## 1-Methyladenosine

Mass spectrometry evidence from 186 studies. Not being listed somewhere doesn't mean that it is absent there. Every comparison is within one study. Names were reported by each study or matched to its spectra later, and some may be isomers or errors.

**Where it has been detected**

- blood plasma (Homo sapiens)  26 studies
- blood serum (Homo sapiens)  15 studies
- blood serum (Mus musculus)  11 studies
- blood plasma (Mus musculus)  10 studies
- urine (Homo sapiens)  8 studies
- heart (Mus musculus)  8 studies
- liver (Mus musculus)  8 studies
- feces (Homo sapiens)  5 studies
- gastrocnemius muscle (Mus musculus)  5 studies
- feces (Mus musculus)  4 studies
- cecal contents (Mus musculus)  4 studies
- liver (Homo sapiens)  3 studies
- blood (Homo sapiens)  3 studies
- brain (Mus musculus)  3 studies
- kidney (Mus musculus)  3 studies
- blood plasma (Rattus norvegicus)  3 studies
- skeletal muscle (Bos taurus)  2 studies
- cerebrospinal fluid (Homo sapiens)  2 studies
- A549 cells (Homo sapiens)  2 studies
- lung (Mus musculus)  2 studies
- cecal contents (Mus musculus with Clostridium sporogenes)  2 studies
- feces (Mus musculus with Clostridium sporogenes)  2 studies
- cecum (Mus musculus)  2 studies
- frontal cortex (Mus musculus)  2 studies
- liver (Rattus norvegicus)  2 studies
- hippocampus (Rattus norvegicus)  2 studies
- right ventricle (Rattus norvegicus)  2 studies
- cultured cells (Saccharomyces cerevisiae)  2 studies
- feces (microbial community with Homo sapiens)  2 studies
- whole animal (Caenorhabditis elegans)  1 study
- MDCK cells (Canis lupus familiaris)  1 study
- blood plasma (Capra hircus)  1 study
- milk (Capra hircus)  1 study
- edible part (Capsicum annuum)  1 study
- whole body (Drosophila melanogaster)  1 study
- head (Drosophila melanogaster)  1 study
- whole body (Drosophila pseudoobscura)  1 study
- whole body (Drosophila sechellia)  1 study
- whole body (Drosophila simulans)  1 study
- cultured cells (Escherichia coli)  1 study
- feces (Felis catus)  1 study
- latex (Hevea brasiliensis)  1 study
- pancreas (Homo sapiens)  1 study
- scalp (Homo sapiens)  1 study
- melanoma cells (Homo sapiens)  1 study
- pancreatic cyst fluid (Homo sapiens)  1 study
- blood serum (Homo sapiens with Plasmodium falciparum)  1 study
- jejunum lumen (Homo sapiens)  1 study
- blood platelets (Homo sapiens)  1 study
- red blood cells (Homo sapiens)  1 study
- HOG cells (Homo sapiens)  1 study
- thyroid (Homo sapiens)  1 study
- fallopian tube epithelial cells (Homo sapiens)  1 study
- A549 cells (Homo sapiens with Rickettsia parkeri)  1 study
- amniotic fluid (Homo sapiens)  1 study
- esophagus (Homo sapiens)  1 study
- primary tumor (Homo sapiens)  1 study
- metastatic tumor (Homo sapiens)  1 study
- pulmonary artery smooth muscle cells (Homo sapiens)  1 study
- HT-1080 cells (Homo sapiens)  1 study
- MIA PaCa-2 cells (Homo sapiens)  1 study
- vitreous humor (Homo sapiens)  1 study
- IMR-90 cells (Homo sapiens)  1 study
- clear cell renal cell carcinoma (Homo sapiens)  1 study
- kidney (Homo sapiens)  1 study
- cerebellum (Homo sapiens)  1 study
- edible part (Lactuca sativa)  1 study
- cultured cells (Methanococcus maripaludis)  1 study
- gut (Mus musculus)  1 study
- hindbrain (Mus musculus)  1 study
- feces (Mus musculus with Bacteroides acidifaciens)  1 study
- feces (Mus musculus with Clostridia)  1 study
- feces (Mus musculus with Escherichia coli)  1 study
- urine (Mus musculus)  1 study
- urine (Mus musculus with Clostridium sporogenes)  1 study
- cecal contents (Mus musculus with Bacteroides thetaiotaomicron with Clostridium sporogenes with Escherichia coli)  1 study
- cecal contents (Mus musculus with Bacteroides thetaiotaomicron with Clostridium sporogenes with Escherichia coli with Clostridioides difficile)  1 study
- cecal contents (Mus musculus with Bacteroides thetaiotaomicron with Collinsella aerofaciens with Eubacterium rectale with Parabacteroides distasonis with Edwardsiella tarda)  1 study
- cecal contents (Mus musculus with Bacteroides thetaiotaomicron with Collinsella aerofaciens with Eubacterium rectale with Parabacteroides distasonis with Edwardsiella tarda with Clostridium sporogenes)  1 study
- cecal contents (Mus musculus with Bacteroides thetaiotaomicron)  1 study
- feces (Mus musculus with Bacteroides thetaiotaomicron with Collinsella aerofaciens with Eubacterium rectale with Parabacteroides distasonis with Edwardsiella tarda)  1 study
- feces (Mus musculus with Bacteroides thetaiotaomicron with Collinsella aerofaciens with Eubacterium rectale with Parabacteroides distasonis with Edwardsiella tarda with Clostridium sporogenes)  1 study
- feces (Mus musculus with Bacteroides thetaiotaomicron)  1 study
- blood plasma (Mus musculus with Plasmodium chabaudi)  1 study
- cecum (Mus musculus with Escherichia coli)  1 study
- hematopoietic stem and progenitor cells (Mus musculus)  1 study
- cecum (Mus musculus with microbial community)  1 study
- cerebrospinal fluid (Mus musculus)  1 study
- Fh1fl/fl cells (Mus musculus)  1 study
- Fh1-/- cells (Mus musculus)  1 study
- mesenchymal stem cells (Mus musculus)  1 study
- spleen B cells (Mus musculus)  1 study
- CD8+ T cells (Mus musculus)  1 study
- lung airways (Mus musculus)  1 study
- cecal contents (Mus musculus with Eggerthella lenta)  1 study
- large intestine contents (Mus musculus)  1 study
- large intestine contents (Mus musculus with Eggerthella lenta)  1 study
- small intestine contents (Mus musculus)  1 study
- small intestine contents (Mus musculus with Eggerthella lenta)  1 study
- dorsal root ganglion (Mus musculus)  1 study
- cultured kidney cells (Mus musculus)  1 study
- colon contents (Mus musculus)  1 study
- embryonic liver (Mus musculus)  1 study
- embryonic cerebrospinal fluid (Mus musculus)  1 study
- colon mucosa (Mus musculus)  1 study
- proximal small intestine contents (Mus musculus)  1 study
- mid small intestine contents (Mus musculus)  1 study
- distal small intestine contents (Mus musculus)  1 study
- spleen (Mus musculus)  1 study
- white adipose tissue (Mus musculus)  1 study
- amygdala (Mus musculus)  1 study
- hippocampus (Mus musculus)  1 study
- Pfa1 cells (Mus musculus)  1 study
- cerebral cortex (Mus musculus)  1 study
- extensor digitorum longus muscle (Mus musculus)  1 study
- soleus muscle (Mus musculus)  1 study
- CD4+ T cells (Mus musculus)  1 study
- small cell lung cancer cells (Mus musculus)  1 study
- edible part (Ocimum basilicum)  1 study
- leaf (Oryza sativa)  1 study
- fruit (Phoenix dactylifera)  1 study
- infected red blood cells (Plasmodium falciparum with Homo sapiens)  1 study
- cortex (Rattus norvegicus)  1 study
- hypothalamus (Rattus norvegicus)  1 study
- gastrocnemius muscle (Rattus norvegicus)  1 study
- skeletal muscle (vastus lateralis) (Rattus norvegicus)  1 study
- heart (Rattus norvegicus)  1 study
- kidney (Rattus norvegicus)  1 study
- adrenal gland (Rattus norvegicus)  1 study
- colon (Rattus norvegicus)  1 study
- spleen (Rattus norvegicus)  1 study
- ovary (Rattus norvegicus)  1 study
- lung (Rattus norvegicus)  1 study
- small intestine (Rattus norvegicus)  1 study
- brown adipose tissue (Rattus norvegicus)  1 study
- white adipose tissue (Rattus norvegicus)  1 study
- vena cava (Rattus norvegicus)  1 study
- cerebrospinal fluid (Rattus norvegicus)  1 study
- edible part (Solanum lycopersicum)  1 study
- edible part (Solanum tuberosum)  1 study
- edible part (Spinacia oleracea)  1 study
- blood plasma (Tamiasciurus hudsonicus)  1 study
- cultured cells (Thermococcus kodakarensis)  1 study
- cultured cells (Thermococcus sp. AM4)  1 study
- flag leaf (Triticum aestivum)  1 study
- tail (Xenopus tropicalis)  1 study
- gut (microbial community with Mus musculus)  1 study
- small intestine contents (microbial community with Mus musculus)  1 study
- small intestine lumen (microbial community with Homo sapiens)  1 study
- stool (microbial community with Homo sapiens)  1 study
- lake water column (microbial community)  1 study

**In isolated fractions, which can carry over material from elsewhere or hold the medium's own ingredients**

- culture medium (Mus musculus)  2 studies
- cardiac fibroblasts, culture medium (Homo sapiens)  1 study
- culture medium (Homo sapiens)  1 study
- CAR-T cells, culture medium (Homo sapiens)  1 study
- mesenchymal stem cells, cytosol (Mus musculus)  1 study
- mesenchymal stem cells, mitochondria (Mus musculus)  1 study
- cultured cells, mRNA-enriched RNA (Thermococcus sp. AM4)  1 study
- reactor water, culture medium (microbial community)  1 study

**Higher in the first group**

- septic shock with gram-negative bloodstream infection vs ICU controls — blood plasma of adult intensive care unit patients — 2.3x (n=21)
- DSS colitis (1.5% DSS for 5 days) vs control — cecal contents of C57BL/6 mice — quantified only in DSS colitis (n=5)
- amoxicillin vs vehicle — luminal contents of the cecum of C57BL/6 mice — 10x (n=6)
- fiber-rich vs fiber-free diet, both colonized with 14SM — cecal contents of BALB/c mice colonized with a 14-member synthetic human gut microbiota — 2.1x (n=4)
- 60 min after 90-min endurance run vs before run — cerebrospinal fluid of young adult volunteers — 1.6x (n=19)
- amoxicillin vs vehicle — luminal contents of the colon of C57BL/6 mice — 30x (n=5)
- 4 h methionine removal vs 0 h (methionine-supplemented) — met6 knockout Saccharomyces cerevisiae CEN.PK cells — 2.1x (n=3)
- 15 h methionine removal vs 0 h (methionine-supplemented) — met6 knockout Saccharomyces cerevisiae CEN.PK cells — 9.3x (n=3)
- 4 h after SAM withdrawal vs 0 h — SAM1 SAM2 double-knockout Saccharomyces cerevisiae cells (CEN.PK) — 1.7x (n=3)
- 6 h after SAM withdrawal vs 0 h — SAM1 SAM2 double-knockout Saccharomyces cerevisiae cells (CEN.PK) — 3.6x (n=3)
- 15 h after SAM withdrawal vs 0 h — SAM1 SAM2 double-knockout Saccharomyces cerevisiae cells (CEN.PK) — 5.1x (n=3)
- medium after 30 h of activated T cell culture vs blank medium at 30 h — culture medium conditioned by activated mouse OT-I CD8+ T cells vs cell culture medium without cells, incubated for 30 h — 2.2x (n=3)
- medium after 48 h of activated T cell culture vs blank medium at 48 h — culture medium conditioned by activated mouse OT-I CD8+ T cells vs cell culture medium without cells, incubated for 48 h — 11x (n=3)
- medium conditioned 24 h by pulmonary artery smooth muscle cells vs fresh growth medium — complete vascular smooth muscle cell growth medium vs complete vascular smooth muscle cell growth medium, not exposed to cells — 3.8x (n=3)
- amoxicillin vs vehicle — luminal contents of the distal small intestine of C57BL/6 mice — 10x (n=6)
- Clostridium sporogenes mono-colonization vs germ-free — feces of adult male Swiss Webster mice — 2x (n=4)
- grain-based chow vs low-fiber purified diet, both with anti-PD-1 — feces of female C57BL/6J mice bearing subcutaneous tumors — 8.3x (n=6)
- high temperature vs control temperature, 7 days — flag leaves of bread wheat cultivar Sonalika — 4.9x (n=6)
- 7 days hindlimb immobilization vs control — gastrocnemius muscle of 11-week-old male C57BL/6J mice — 1.5x (n=4)
- 48 h fasting vs control — gastrocnemius muscle of 4-month-old male C57BL/6J mice — 2.5x (n=4)
- Lewis lung carcinoma tumor-bearing vs control — gastrocnemius muscle of 4-month-old male C57BL/6J mice — 2.1x (n=4)
- KPC tumor-bearing vs saline control, young mice — gastrocnemius muscle of young (8-week-old) male mice — 2.3x (n=5)
- LPS (1 mg/kg, 18 h) vs sham control — hearts of aged (24-month-old) male C57BL/6J mice — 2.3x (n=5)
- LPS (3 mg/kg, 18 h) vs sham control — hearts of young adult (10-week-old) male C57BL/6J mice — 2.6x (n=6)
- cystine deprivation vs complete medium — human HT1080 fibrosarcoma cells — 2.1x (n=3)
- daytime feeding vs night feeding, collected at ZT23 — liver of adult male C57BL/6 mice — 2.1x (n=3)
- amoxicillin vs vehicle — luminal contents of the mid small intestine of C57BL/6 mice — 3.1x (n=6)
- ASCL1-high neuroendocrine floaters vs ASCL1-low non-neuroendocrine stickers — small cell lung cancer cells derived from Rb1/Trp53 floxed (RP) mouse tumours — 4.3x (n=10)
- 24 h after tail amputation vs 0 h after amputation — tail tissue of Xenopus tropicalis tadpoles (stage 41-43) — 2.4x (n=8)
- fasting for 4 hours vs fed ad libitum — whole Caenorhabditis elegans worms — 2.7x (n=3)

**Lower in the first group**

- Th17 conditions vs no added cytokines, wild type — in vitro differentiated CD4+ T cells from wild-type C57BL/6 mice — 2.3x (n=3)
- serine-free vs serine-replete medium, in GOT1 knockout cells — activated CD8+ T cells from mouse spleen and lymph nodes, cultured in vitro — 1.7x (n=3)
- GOT1 knockout vs wild type, in serine-free medium — activated CD8+ T cells from mouse spleen and lymph nodes, cultured in vitro — 1.5x (n=3)
- five-member bacterial community vs germ-free — cecal contents of adult male Swiss Webster mice — 1.5x (n=9)
- 14SM colonization vs germ-free, both on fiber-free diet — cecal contents of BALB/c mice colonized with a 14-member synthetic human gut microbiota vs cecal contents of germ-free BALB/c mice — 2.3x (n=4)
- Bacteroides acidifaciens colonization vs germ-free — feces of germ-free C57BL/6 mice — 2x (n=4)
- Clostridia consortium colonization vs germ-free — feces of germ-free C57BL/6 mice — 6.9x (n=4)
- Escherichia coli colonization vs germ-free — feces of germ-free C57BL/6 mice — 7.8x (n=3)
- six-member bacterial community vs germ-free — feces of adult male Swiss Webster mice — 2.7x (n=3)
- high-cellulose purified diet vs low-fiber purified diet, both with anti-PD-1 — feces of female C57BL/6J mice bearing subcutaneous tumors — 3.6x (n=6)
- Fh1 knockout vs Fh1fl/fl, both with non-targeting siRNA — mouse Fh1-/- kidney-derived cell clones CL1 and CL19 vs mouse Fh1fl/fl kidney-derived cells — 2.1x (n=5)
- glial Ak1 knockdown vs control — heads of adult Drosophila melanogaster — 1.6x (n=3)
- CHCHD10 S55L mutant vs wild type at 125 days — heart tissue of mice — 1.6x (n=6)
- CHCHD10 S55L mutant vs wild type at 225 days — heart tissue of mice — 1.6x (n=5)
- TB-peptide after LPS vs LPS alone (3 mg/kg LPS, 18 h) — hearts of young adult (10-week-old) male C57BL/6J mice — 2.3x (n=6)
- P. falciparum-infected vs uninfected red blood cells, both untreated — magnetically purified Plasmodium falciparum 3D7 trophozoite-infected human red blood cells vs uninfected human red blood cells — 12x (n=3, technical repeats)
- males vs females, both 5 days old — whole adult Drosophila melanogaster flies — 1.7x (n=3)

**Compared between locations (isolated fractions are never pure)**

- ccRCC tumour vs adjacent normal kidney, both sampled intraoperatively in vivo — Homo sapiens — 2.7x lower (n=5)